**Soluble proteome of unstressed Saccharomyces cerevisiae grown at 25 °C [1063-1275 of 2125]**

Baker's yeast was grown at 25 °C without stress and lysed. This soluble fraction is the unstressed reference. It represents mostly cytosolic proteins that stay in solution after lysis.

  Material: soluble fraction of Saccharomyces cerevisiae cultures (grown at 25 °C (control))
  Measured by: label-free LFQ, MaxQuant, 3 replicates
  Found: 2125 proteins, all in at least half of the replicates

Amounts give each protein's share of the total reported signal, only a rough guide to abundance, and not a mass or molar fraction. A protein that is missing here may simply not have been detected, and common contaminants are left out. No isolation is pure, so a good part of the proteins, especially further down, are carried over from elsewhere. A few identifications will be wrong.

rank	gene	accession	description	abundance (ppm)	usual location
1063	NOT3	P06102	General negative regulator of transcription subunit 3	39	cytoplasm and nucleus
1064	KEL3	Q08979	Kelch repeat-containing protein 3	39	
1065	MDY2	Q12285	Ubiquitin-like protein MDY2	38	cytoplasm and cytosol
1066	SDC1	Q03323	COMPASS component SDC1	38	nucleus
1067	YCK2	P23292	Casein kinase I homolog 2	38	cell membrane
1068	RSA3	Q05942	Ribosome assembly protein 3	38	nucleus and nucleolus
1069	GIM5	Q04493	Prefoldin subunit 5	38	
1070	STE20	Q03497	Serine/threonine-protein kinase STE20	38	cytoplasm and nucleus
1071	AFG2	P32794	ATPase family gene 2 protein	38	cytoplasm
1072	RRP6	Q12149	Exosome complex exonuclease RRP6	38	nucleus and nucleolus
1073	HSU1	Q12198	Homocysteine/cysteine synthase	38	cytoplasm
1074	PUS4	P48567	tRNA pseudouridine synthase 4	38	nucleus and mitochondrion
1075	SIS2	P36024	Phosphopantothenoylcysteine decarboxylase subunit SIS2	37	nucleus and cytoplasm
1076	PUP1	P25043	Proteasome subunit beta type-2	37	cytoplasm and nucleus
1077	VMA10	P48836	V-type proton ATPase subunit G	37	vacuole
1078	CKS1	P20486	Cyclin-dependent kinases regulatory subunit	37	
1079	BRE5	P53741	UBP3-associated protein BRE5	37	
1080	CMK1	P27466	Calcium/calmodulin-dependent protein kinase I	37	
1081	YHR097C	P38809	Uncharacterized protein YHR097C	37	cytoplasm and nucleus
1082	VID27	P40157	Vacuolar import and degradation protein 27	37	cytoplasm
1083	YOR131C	Q12486	Uncharacterized hydrolase YOR131C	37	cytoplasm and nucleus
1084	ELP3	Q02908	Elongator complex protein 3	37	cytoplasm and nucleus
1085	SEC9	P40357	Protein transport protein SEC9	37	
1086	VPS29	P38759	Vacuolar protein sorting-associated protein 29	37	
1087	SSF1/SSF2	P38789	Ribosome biogenesis protein SSF1	37	nucleus and nucleolus
1088	ARP5	P53946	Actin-related protein 5	37	nucleus
1089	NFU1	P32860	NifU-like protein, mitochondrial	37	mitochondrion
1090	PYC1	P11154	Pyruvate carboxylase 1	37	cytoplasm
1091	RPL34A/RPL34B	P87262	Large ribosomal subunit protein eL34A	36	cytoplasm
1092	RPO31	P04051	DNA-directed RNA polymerase III subunit RPC1	36	nucleus
1093	SUM1	P46676	Suppressor of mar1-1 protein	36	nucleus
1094	MRC1	P25588	Mediator of replication checkpoint protein 1	36	nucleus
1095	NGL2	Q03264	RNA exonuclease NGL2	36	cytoplasm and nucleus
1096	YLR460C	P54007	Uncharacterized protein YLR460C	36	
1097	TRM2	P33753	tRNA (uracil(54)-C(5))-methyltransferase	36	
1098	YGR111W	P53265	Uncharacterized protein YGR111W	35	
1099	SRP68	P38687	Signal recognition particle subunit SRP68	35	cytoplasm and nucleus
1100	PRP19	P32523	Pre-mRNA-processing factor 19	35	nucleus
1101	CTF4	Q01454	DNA polymerase alpha-binding protein	35	nucleus
1102	FPR4	Q06205	FK506-binding protein 4	35	nucleus
1103	KAP120	Q02932	Importin beta-like protein KAP120	35	cytoplasm and nucleus
1104	TRP4	P07285	Anthranilate phosphoribosyltransferase	35	
1105	DDI1	P40087	DNA damage-inducible protein 1	35	cytoplasm and cell membrane
1106	REG1	Q00816	Resistance to glucose repression protein 1	35	nucleus
1107	ETR1	P38071	Enoyl-[acyl-carrier-protein] reductase, mitochondrial	35	mitochondrion
1108	BNA1	P47096	3-hydroxyanthranilate 3,4-dioxygenase	35	cytoplasm and nucleus
1109	OTU1	P43558	Ubiquitin thioesterase OTU1	35	cytoplasm and nucleus
1110	GLC8	P41818	Protein GLC8	35	
1111	SMC3	P47037	Structural maintenance of chromosomes protein 3	34	nucleus and chromosome
1112	NNR1	P40165	NAD(P)H-hydrate epimerase	34	cytoplasm and mitochondrion
1113	TMA108	P40462	Protein TMA108	34	cytoplasm
1114	TRR2	P38816	Thioredoxin reductase 2, mitochondrial	34	mitochondrion
1115	LSO2	Q3E772	Protein LSO2	34	nucleus and cytoplasm
1116	YPL245W	Q12179	Uncharacterized protein YPL245W	34	cytoplasm and nucleus
1117	UBC9	P50623	SUMO-conjugating enzyme UBC9	34	nucleus
1118	SYO1	Q07395	Synchronized import protein 1	34	cytoplasm and nucleus
1119	NAR1	P23503	Cytosolic Fe-S cluster assembly factor NAR1	34	cytoplasm and nucleus
1120	NSA2	P40078	Ribosome biogenesis protein NSA2	34	nucleus and nucleolus
1121	GRX1	P25373	Glutaredoxin-1	34	cytoplasm and nucleus
1122	REP2	P03872	Partitioning protein REP2	33	nucleus
1123	PUF4	P25339	Pumilio homology domain family member 4	33	
1124	PBS2	P08018	MAP kinase kinase PBS2	33	cytoplasm
1125	TMA16	Q08687	Translation machinery-associated protein 16	33	nucleus
1126	PAN2	P53010	PAN2-PAN3 deadenylation complex catalytic subunit PAN2	33	cytoplasm
1127	TOH1	P46992	Probable circularly permuted 1,3-beta-glucanase YJL171C	33	cell membrane
1128	UME1	Q03010	Transcriptional regulatory protein UME1	33	cytoplasm and nucleus
1129	MAP2	P38174	Methionine aminopeptidase 2	33	cytoplasm
1130	OSH7	P38755	Oxysterol-binding protein homolog 7	33	cytoplasm and cell membrane
1131	THI80	P35202	Thiamine pyrophosphokinase	33	
1132	GLO3	P38682	ADP-ribosylation factor GTPase-activating protein GLO3	33	Golgi
1133	UTP8	P53276	U3 small nucleolar RNA-associated protein 8	33	nucleus and nucleolus
1134	MTR10	Q99189	mRNA transport regulator MTR10	33	nucleus
1135	ZTA1	P38230	Probable quinone oxidoreductase	33	
1136	MRN1	Q08925	RNA-binding protein MRN1	33	cytoplasm
1137	CTR9	P89105	RNA polymerase-associated protein CTR9	32	nucleus and nucleoplasm
1138	PHO11/PHO12	P35842	Acid phosphatase PHO11	32	
1139	SSQ1	Q05931	Iron-sulfur cluster biogenesis chaperone, mitochondrial	32	mitochondrion
1140	CAF16	P43569	CCR4-associated factor 16	32	cytoplasm and nucleus
1141	GET4	Q12125	Golgi to ER traffic protein 4	32	cytoplasm
1142	NRD1	P53617	Protein NRD1	32	nucleus
1143	NUP145	P49687	Nucleoporin NUP145	32	nucleus and nuclear pore complex
1144	RRP14	P36080	Ribosomal RNA-processing protein 14	32	nucleus and nucleolus
1145	YDL144C	Q07589	Uncharacterized protein YDL144C	32	cytoplasm and nucleus
1146	CEG1	Q01159	mRNA-capping enzyme subunit alpha	32	nucleus
1147	RPB8	P20436	DNA-directed RNA polymerases I, II, and III subunit RPABC3	32	nucleus
1148	YMR130W	Q04223	Uncharacterized protein YMR130W	32	
1149	TRM7	P38238	tRNA (cytidine(32)/guanosine(34)-2'-O)-methyltransferase	32	cytoplasm
1150	SKI8	Q02793	Antiviral protein SKI8	32	cytoplasm and nucleus
1151	FOL3	Q12676	Dihydrofolate synthetase	32	cytoplasm
1152	EFR3	Q03653	Protein EFR3	32	
1153	CGI121	Q03705	EKC/KEOPS complex subunit CGI121	32	nucleus and chromosome
1154	DIM1	P41819	Dimethyladenosine transferase	32	cytoplasm and nucleus
1155	FSH2	Q05015	Family of serine hydrolases 2	31	cytoplasm
1156	PAF1	P38351	RNA polymerase II-associated protein 1	31	nucleus and nucleoplasm
1157	NUP100	Q02629	Nucleoporin NUP100/NSP100	31	nucleus and nuclear pore complex
1158	NSA1	P53136	Ribosome biogenesis protein NSA1	31	nucleus and nucleolus
1159	LYS1	P38998	Saccharopine dehydrogenase [NAD(+), L-lysine-forming]	31	peroxisome
1160	CHD1	P32657	Chromo domain-containing protein 1	31	nucleus
1161	PBA1	Q05778	Proteasome chaperone 1	31	cytoplasm
1162	FCP1	Q03254	RNA polymerase II subunit A C-terminal domain phosphatase	31	nucleus
1163	GLC3	P32775	1,4-alpha-glucan-branching enzyme	31	cytoplasm
1164	SPE1	P08432	Ornithine decarboxylase	31	cytoplasm
1165	YER156C	P40093	MYG1 protein YER156C	31	
1166	LSB5	P25369	LAS seventeen-binding protein 5	31	cytoplasm and cell cortex
1167	DAP1	Q12091	Damage response protein 1	31	
1168	MYO1	P08964	Myosin-1	31	
1169	YML082W	Q04533	Putative cystathionine gamma-synthase YML082W	31	
1170	FOL1	P53848	Folic acid synthesis protein FOL1	31	mitochondrion
1171	TFS1	P14306	Carboxypeptidase Y inhibitor	30	cytoplasm
1172	TIF4632	P39936	Eukaryotic initiation factor 4F subunit p130	30	cytoplasm
1173	IMH1	Q06704	Golgin IMH1	30	cytoplasm and Golgi
1174	BLM10	P43583	Proteasome activator BLM10	30	nucleus and cytoplasm
1175	PWP2	P25635	Periodic tryptophan protein 2	30	nucleus and nucleolus
1176	TRM8	Q12009	tRNA (guanine-N(7)-)-methyltransferase	30	nucleus
1177	ISN1	Q99312	IMP-specific 5'-nucleotidase 1	30	
1178	OSM1	P21375	Fumarate reductase 2	30	mitochondrion
1179	DCP2	P53550	m7GpppN-mRNA hydrolase	30	cytoplasm and p-body
1180	TRM1	P15565	tRNA (guanine(26)-N(2))-dimethyltransferase, mitochondrial	30	mitochondrion and nucleus
1181	GAS3	Q03655	Probable 1,3-beta-glucanosyltransferase GAS3	30	secreted and cell wall
1182	FAT1	P38225	Very long-chain fatty acid transport protein	30	lipid droplet and cell membrane
1183	URE2	P23202	Transcriptional regulator URE2	30	cytoplasm
1184	CBR1	P38626	NADH-cytochrome b5 reductase 1	30	mitochondrion
1185	PPH21	P23594	Serine/threonine-protein phosphatase PP2A-1 catalytic subunit	30	
1186	LCP5	P40079	U3 small nucleolar ribonucleoprotein protein LCP5	30	nucleus and nucleolus
1187	SYH1	Q02875	SMY2 homolog 2	30	cytoplasm
1188	GGA1	Q06336	ADP-ribosylation factor-binding protein GGA1	29	Golgi
1189	NMA2	P53204	Nicotinamide/nicotinic acid mononucleotide adenylyltransferase 2	29	nucleus
1190	ARC19	P33204	Actin-related protein 2/3 complex subunit 4	29	cytoplasm and cytoskeleton
1191	ATP7	P30902	ATP synthase subunit d, mitochondrial	29	mitochondrion
1192	HSP150	P32478	Cell wall mannoprotein HSP150	29	secreted and cell wall
1193	MBF1	O14467	Multiprotein-bridging factor 1	29	cytoplasm and nucleus
1194	MAS2	P11914	Mitochondrial-processing peptidase subunit alpha	29	mitochondrion
1195	TAE1	P38340	Alpha N-terminal protein methyltransferase 1	29	cytoplasm
1196	DSD1	P53095	D-serine dehydratase	29	
1197	GCV1	P48015	Aminomethyltransferase, mitochondrial	29	mitochondrion
1198	YKL069W	P36088	Free methionine-R-sulfoxide reductase	29	cytoplasm and nucleus
1199	RSC2	Q06488	Chromatin structure-remodeling complex subunit RSC2	29	nucleus
1200	BDH1	P39714	(R,R)-butanediol dehydrogenase	29	cytoplasm
1201	RKI1	Q12189	Ribose-5-phosphate isomerase	29	
1202	CDC28	P00546	Cyclin-dependent kinase 1	29	
1203	PBI2	P0CT04	Protease B inhibitor 2	29	cytoplasm
1204	GCD10	P41814	tRNA (adenine(58)-N(1))-methyltransferase non-catalytic subunit TRM6	29	nucleus
1205	RPT1	P33299	26S proteasome regulatory subunit 7 homolog	29	cytoplasm and nucleus
1206	RPN3	P40016	26S proteasome regulatory subunit RPN3	29	
1207	URA8	P38627	CTP synthase 2	29	cytoplasm
1208	CHS3	P29465	Chitin synthase 3	29	cell membrane and bud neck
1209	NAS6	P50086	Probable 26S proteasome regulatory subunit p28	29	
1210	PPN1	Q04119	Endopolyphosphatase	28	vacuole and cytoplasm
1211	NUP133	P36161	Nucleoporin NUP133	28	nucleus and nuclear pore complex
1212	YBR085C-A	O43137	Uncharacterized protein YBR085C-A	28	cytoplasm and nucleus
1213	TSR2	Q06672	Pre-rRNA-processing protein TSR2	28	cytoplasm and nucleus
1214	YVH1	Q02256	Tyrosine-protein phosphatase YVH1	28	
1215	YPT52	P36018	GTP-binding protein YPT52	28	cell membrane and endoplasmic reticulum
1216	SKI6	P46948	Exosome complex component SKI6	28	cytoplasm and nucleus
1217	INP53	Q12271	Polyphosphatidylinositol phosphatase INP53	28	cytoplasm
1218	PRE2	P30656	Proteasome subunit beta type-5	28	cytoplasm and nucleus
1219	CSR1	Q06705	Phosphatidylinositol transfer protein CSR1	28	cytoplasm and microsome
1220	SYP1	P25623	Suppressor of yeast profilin deletion	28	bud neck
1221	KCS1	Q12494	Inositol hexakisphosphate kinase 1	28	cytoplasm
1222	MRP4	P32902	Small ribosomal subunit protein uS2m	28	mitochondrion
1223	DPH2	P32461	2-(3-amino-3-carboxypropyl)histidine synthase subunit 2	28	cytoplasm
1224	RTS1	P38903	Serine/threonine-protein phosphatase 2A 56 kDa regulatory subunit delta isoform	27	cytoplasm and nucleus
1225	YRB2	P40517	Ran-specific GTPase-activating protein 2	27	nucleus
1226	BPL1	P48445	Biotin--protein ligase	27	cytoplasm
1227	RPB7	P34087	DNA-directed RNA polymerase II subunit RPB7	27	nucleus and cytoplasm
1228	PPZ1/PPZ2	P26570	Serine/threonine-protein phosphatase PP-Z1	27	
1229	CDC31	P06704	Cell division control protein 31	27	nucleus and cytoplasm
1230	AVO1	Q08236	Target of rapamycin complex 2 subunit AVO1	27	cell membrane and vacuole
1231	SET2	P46995	Histone-lysine N-methyltransferase, H3 lysine-36 specific	27	nucleus and chromosome
1232	BGL2	P15703	Glucan 1,3-beta-glucosidase	27	secreted and cell wall
1233	TRM44	Q02648	tRNA (uracil-O(2)-)-methyltransferase	27	cytoplasm
1234	MYO4	P32492	Myosin-4	27	bud
1235	UTP15	Q04305	U3 small nucleolar RNA-associated protein 15	27	nucleus and nucleolus
1236	END3	P39013	Actin cytoskeleton-regulatory complex protein END3	27	cell membrane and endosome membrane
1237	ALB1	P47019	Ribosome biogenesis protein ALB1	27	cytoplasm and nucleus
1238	ARP4	P80428	Actin-related protein 4	27	nucleus
1239	GYP5	Q12344	GTPase-activating protein GYP5	27	cytoplasm and bud
1240	YGK1	P53144	5'-deoxynucleotidase YGK1	27	
1241	RRB1	Q04225	Ribosome assembly protein RRB1	27	nucleus
1242	HIS6	P40545	1-(5-phosphoribosyl)-5-[(5-phosphoribosylamino)methylideneamino] imidazole-4-carboxamide isomerase	27	cytoplasm
1243	ZEO1	Q08245	Protein ZEO1	27	cell membrane
1244	RPN5	Q12250	26S proteasome regulatory subunit RPN5	26	
1245	MAK5	P38112	ATP-dependent RNA helicase MAK5	26	nucleus and nucleolus
1246	EDC3	P39998	Enhancer of mRNA-decapping protein 3	26	cytoplasm and p-body
1247	ARO9	P38840	Aromatic amino acid aminotransferase 2	26	cytoplasm
1248	TYR1	P20049	Prephenate dehydrogenase [NADP(+)]	26	
1249	VTC2	P43585	Vacuolar transporter chaperone complex subunit 2	26	vacuole and cytoplasm
1250	BYE1	P36106	Transcription factor BYE1	26	nucleus
1251	AIM17	P23180	Probable oxidoreductase AIM17	26	mitochondrion
1252	NPY1	P53164	NAD-capped RNA hydrolase NPY1	26	peroxisome
1253	RRP3	P38712	ATP-dependent rRNA helicase RRP3	26	nucleus
1254	MLP2	P40457	Protein MLP2	26	nucleus and cytoplasm
1255	RSM26	P47141	Small ribosomal subunit protein mS42	26	mitochondrion
1256	FYV8	P46949	Protein FYV8	26	
1257	ATP3	P38077	ATP synthase subunit gamma, mitochondrial	26	mitochondrion
1258	SEC4	P07560	Ras-related protein SEC4	26	cytoplasmic vesicle and secretory vesicle membrane
1259	BRX1	Q08235	Ribosome biogenesis protein BRX1	26	nucleus and nucleolus
1260	RUD3	Q12234	GRIP domain-containing protein RUD3	25	Golgi
1261	STH1	P32597	Nuclear protein STH1/NPS1	25	nucleus
1262	YGL159W	P53110	Uncharacterized protein YGL159W	25	
1263	GCG1	P32656	Glutathione-specific gamma-glutamylcyclotransferase	25	cytoplasm and nucleus
1264	DBP6	P53734	ATP-dependent RNA helicase DBP6	25	nucleus and nucleolus
1265	YNL035C	P53962	Uncharacterized WD repeat-containing protein YNL035C	25	
1266	MRP1	P10662	Small ribosomal subunit protein mS43	25	mitochondrion
1267	VMA8	P32610	V-type proton ATPase subunit D	25	vacuole
1268	PYK2	P52489	Pyruvate kinase 2	25	
1269	HIF1	Q12373	HAT1-interacting factor 1	25	nucleus
1270	ACH1	P32316	Acetyl-CoA hydrolase	25	cytoplasm
1271	PCT1	P13259	Choline-phosphate cytidylyltransferase	25	membrane
1272	DAL81	P21657	Transcriptional activator protein DAL81	25	nucleus
1273	SOF1	P33750	Protein SOF1	25	nucleus and nucleolus
1274	UFD2	P54860	E4 ubiquitin-protein ligase UFD2	25	cytoplasm and nucleus
1275	ESC1	Q03661	Silent chromatin protein ESC1	25	nucleus